Pseudomonas aeruginosa PA0421 Tryptophan 2-monooxygenase

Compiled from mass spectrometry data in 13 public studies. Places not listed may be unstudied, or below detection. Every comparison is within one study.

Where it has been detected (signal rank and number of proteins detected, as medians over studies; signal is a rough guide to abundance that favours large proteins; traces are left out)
* cultured cells (Pseudomonas aeruginosa with Pseudomonas phage phiKZ) | rank 610 of 3000 (2 studies, 380 to 840)
* cultured cells | rank 650 of 2800 (9 studies, middle half 500 to 1000)
* cultured cells (Pseudomonas aeruginosa with Pseudomonas phage WCHPA-P1) | rank 750 of 3400 (1 study)
* intracellular in epithelial cells (Pseudomonas aeruginosa with Homo sapiens) | rank 1300 of 4200 (1 study)

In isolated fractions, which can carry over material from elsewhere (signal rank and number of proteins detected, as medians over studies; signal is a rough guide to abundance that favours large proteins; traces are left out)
* cultured cells, cell surface | rank 180 of 930 (1 study)
* cultured cells, extracellular vesicles | rank 250 of 1200 (1 study)